# RHTO_07939 – 6-phosphogluconolactonase in Rhodotorula toruloides [M7WWW0]

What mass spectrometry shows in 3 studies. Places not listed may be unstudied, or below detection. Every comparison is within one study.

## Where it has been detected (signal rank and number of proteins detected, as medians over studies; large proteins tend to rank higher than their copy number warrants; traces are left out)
- cultured cells | rank 210 of 2800 (3 studies, 130 to 270)

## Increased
- Rhodotorula toruloides cells grown on xylose in batch bioreactors; 120 h stationary phase vs 48 h exponential phase: 1.7-fold (n=3)
- Rhodotorula toruloides cells grown on xylose in batch bioreactors; 168 h late stationary phase vs 48 h exponential phase: 2-fold (n=3)